Title: Effect of 0.39 µM isocyanide I16 on exponential-phase Staphylococcus aureus NCTC 8325 proteome

Exponentially growing Staphylococcus aureus NCTC 8325 was exposed to a low concentration of I16 and compared with cultures given 1% DMSO vehicle. I16 is a synthetic monoisonitrile antibacterial. It covalently binds active-site cysteines of the fatty acid elongation enzyme FabF and the glucosamine-6-phosphate synthase GlmS.

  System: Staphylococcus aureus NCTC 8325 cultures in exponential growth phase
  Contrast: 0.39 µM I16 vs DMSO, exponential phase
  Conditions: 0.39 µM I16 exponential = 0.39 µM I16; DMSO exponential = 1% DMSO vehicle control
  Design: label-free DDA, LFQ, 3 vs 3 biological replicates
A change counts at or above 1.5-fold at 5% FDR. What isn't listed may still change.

Of 1517 proteins tested, 28 were higher and 11 lower in “0.39 µM I16 exponential” than in “DMSO exponential”.

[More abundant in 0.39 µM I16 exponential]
gene	accession	protein	fold change	consistent replicates
hemA	Q2FXQ9	Glutamyl-tRNA reductase	10×	3/3
copA	Q2FV64	Copper-exporting P-type ATPase	8.7×	3/3
SAOUHSC_01114	Q2FZB8	Fibrinogen-binding protein	7.2×	3/3
copZ	Q2FV63	Copper chaperone CopZ	6.1×	3/3
psuG	Q2G163	Pseudouridine-5-phosphate glycosidase	5.5×	3/3
SAOUHSC_01031	Q2FZH3	Cytochrome d ubiquinol oxidase, subunit I, putative	4.2×	3/3
rot	Q9RFJ6	HTH-type transcriptional regulator rot	3×	3/3
SAOUHSC_00979	Q2FZM1	N-acetyltransferase domain-containing protein	2.3×	3/3
SAOUHSC_00749	Q2G071	Fe/B12 periplasmic-binding domain-containing protein	1.9×	3/3
cntA	Q2FVE7	Metal-staphylopine-binding protein CntA	1.9×	3/3
pdp	Q2FWC1	Pyrimidine-nucleoside phosphorylase	1.8×	3/3
SAOUHSC_02382	Q2FWB6	DUF393 domain-containing protein	1.8×	3/3
fda	Q2FV17	Fructose-bisphosphate aldolase class 1	1.7×	3/3
cntD	Q2FVF0	Metal-staphylopine import system ATP-binding protein CntD	1.7×	3/3
SAOUHSC_02820	Q2FVB4	ABC transporter domain-containing protein	1.7×	3/3
SAOUHSC_01180	Q2G264	Lipoprotein	1.6×	3/3
drp35	Q2FUS8	Lactonase drp35	1.6×	3/3
SAOUHSC_02430	Q2FW75	ABC transporter periplasmic binding protein, putative	1.6×	3/3
SAOUHSC_00204	Q2G2P2	Nitric oxide dioxygenase	1.6×	3/3
SAOUHSC_01456	Q2FYI9	PepSY domain-containing protein	1.6×	3/3
SAOUHSC_02134	Q2G234	Nitric oxide synthase oxygenase	1.6×	3/3
rpsN	Q2FYU5	Small ribosomal subunit protein uS14A	1.6×	3/3
sbi	Q2FVK5	Immunoglobulin-binding protein Sbi	1.6×	3/3
scdA	P72360	Iron-sulfur cluster repair protein ScdA	1.5×	3/3
ald1	Q2FYJ2	Alanine dehydrogenase 1	1.5×	3/3
hptR	Q2G1E1	Transcriptional regulatory protein HptR	1.5×	3/3
tdcB	Q2FYJ3	L-threonine dehydratase catabolic TdcB	1.5×	3/3
SAOUHSC_02555	Q2FVW8	Acyl-CoA_dh_2 domain-containing protein	1.5×	3/3

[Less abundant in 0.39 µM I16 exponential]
symbol	protein id	protein	fold change	consistent replicates
SAOUHSC_02589	Q2FVV2	MurR/RpiR family transcriptional regulator	2.1×	3/3
SAOUHSC_02839	Q2FV95	L-serine dehydratase	2.1×	3/3
SAOUHSC_01321	Q2FYV3	Threonine synthase	1.9×	3/3
SAOUHSC_02840	Q2FV94	L-serine deaminase	1.8×	3/3
SAOUHSC_02013	P0A0K3	Uncharacterized protein SAOUHSC_02013	1.7×	3/3
SAOUHSC_00135	Q2G1I7	DUF4242 domain-containing protein	1.6×	3/3
SAOUHSC_00113	Q2G1K9	Aldehyde-alcohol dehydrogenase	1.6×	3/3
argG	Q2FZU1	Argininosuccinate synthase	1.5×	3/3
sbnA	Q2G1N3	N-(2-amino-2-carboxyethyl)-L-glutamate synthase	1.5×	3/3
ldh1	Q2G218	L-lactate dehydrogenase 1	1.5×	3/3
ftnA	Q2FWZ8	Bacterial non-heme ferritin	1.5×	3/3

Copper handling proteins CopA and CopZ are among the strongest increases, together with glutamyl-tRNA reductase HemA, the first enzyme of heme synthesis. Components of the staphylopine metal import system (CntA, CntD) and a Fe/B12-binding protein also rise, although the study found no change in cellular metal levels.